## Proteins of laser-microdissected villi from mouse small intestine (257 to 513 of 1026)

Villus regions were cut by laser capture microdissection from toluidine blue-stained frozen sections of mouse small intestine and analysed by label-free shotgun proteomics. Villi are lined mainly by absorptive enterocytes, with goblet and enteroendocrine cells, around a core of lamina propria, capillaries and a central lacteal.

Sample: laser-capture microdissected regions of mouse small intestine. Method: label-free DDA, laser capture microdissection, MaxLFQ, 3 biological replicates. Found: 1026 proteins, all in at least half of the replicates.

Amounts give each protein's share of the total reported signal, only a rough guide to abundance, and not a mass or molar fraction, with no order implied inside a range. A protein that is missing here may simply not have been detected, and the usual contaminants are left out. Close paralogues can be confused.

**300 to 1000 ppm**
* Abcb1a
* Abcd1
* Abcd3
* Abhd12
* Abhd6
* Acaa2
* Ace
* Ace2
* Aifm1
* Aldh1b1
* Aldh1l1
* Aldob
* Ano6
* Anxa5
* Ap1b1
* Ap1g2
* Arg2
* Arl1
* Asah2
* Atad3a
* Atp5mk
* Atp5pd
* B4galnt1
* Bak1
* Banf1
* Camk2d
* Capza2
* Cdhr2
* Cfl1
* Chp1
* Cldn3
* Col12a1
* Col1a1
* Col4a2
* Copa
* Copb1
* Copb2
* Cox5a
* Cox5b
* Cox7a2
* Cpt1a
* Cs
* Cspg4
* Ctnnd1
* Cyp2b10
* Cyp4f14
* Ddx3x
* Ddx5
* Dera
* Dgat1
* Dhrs7b
* Dsp
* Dstn
* Dync1li1
* Eef1d
* Ehd1
* Ehd2
* Ehd4
* Ehhadh
* Eif3a
* Eppk1
* Eprs1
* Ergic1
* Ezr
* Faah
* Fam3c
* Gdi2
* Glod5
* Gna11
* Gna13
* Gnb1
* Gpa33
* Gsdma
* H1-3
* H2-K1
* H2-Q8
* Hbb-b1
* Hdlbp
* Heph
* Hm13
* Hnrnpa2b1
* Hnrnph1
* Hnrnpk
* Hnrnpul2
* Hsd17b12
* Ilvbl
* Itga6
* Itgb4
* Itln1
* Jup
* Krt18
* Lama5
* Lamb1
* Ldb3
* Ldha
* Lman1
* Lta4h
* Mal2
* Maob
* Mcu
* Mdh1
* Mgst3
* Mlec
* Mtatp8
* Myo18a
* Myo1c
* Myo7b
* Ndufb6
* Ndufb7
* Ndufc2
* Ndufs3
* Nid1
* Nid2
* Nptn
* Nucb1
* Nup98
* Ogdh
* P06344, H-2 class II histocompatibility antigen, A-U beta chain
* Pcbp1
* Pdlim1
* Plb1
* Plgrkt
* Ppp1r12b
* Prkcd
* Prxl2a
* Psma1
* Psmc3
* Psmc5
* Psmc6
* Psmd11
* Ptbp1
* Ptprc
* Rab10
* Rab11b
* Rab14
* Rab1b
* Rab2a
* Rab5c
* Rab6a
* Rala
* Rars1
* Rpl13
* Rpl15
* Rpl17
* Rpl22
* Rpl24
* Rpl31
* Rpl9
* Rps15a
* Rps17
* Rps26
* Sdhb
* Sec11a
* Sec31a
* Serpinh1
* Sfpq
* Sfxn3
* Sgpl1
* Slc15a1
* Slc25a12
* Slc25a15
* Slc25a22
* Slc2a2
* Smc1a
* Smc3
* Snrnp200
* Soat2
* Sqor
* Srsf7
* Stt3b
* Tm9sf4
* Tmed2
* Tmed4
* Tmem33
* Tmpo
* Tnc
* Tpm2
* Trim28
* Txndc5
* Ugt1a1
* Ugt1a7
* Uqcrc1
* Vcl
* Vcp
* Xdh
* Ywhae
* Ywhaq

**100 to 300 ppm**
* Aadac
* Aco2
* Agpat2
* Akap12
* Aldh18a1
* Atp5po
* Bdh1
* Capzb
* Cct2
* Cct3
* Cdh13
* Cept1
* Ckap4
* Copg1
* Cox6c
* Dysf
* Eef1g
* Emilin1
* Gmds
* Gng12
* Got2
* Gsdmd
* Hspa1b
* Hspd1
* Idh1
* Itga1
* Kif5b
* Krt7
* Lamp2
* Lmnb2
* Lrp1
* Lrpprc
* Me2
* Micu2
* Mrps30
* Muc2
* Ndufb4
* Pdcd6ip
* Pepd
* Pkm
* Plcd1
* Ppp2r1a
* Prkcsh
* Psmc1
* Rpl11
* Rpl3
* Rpl38
* Rps2
* Rps24
* Sacm1l
* Sdha
* Sec63
* Sf3b3
* Slc16a10
* Slc34a2
* Slc3a1
* Slc67a1
* Snrpd1
* Snx5
* St3gal4
* Sun2
* Tmed9
* Tomm6
* Tpm4
* Tram1
* Trap1
* Uba1
* Uqcrh
* Wdr1
* Zg16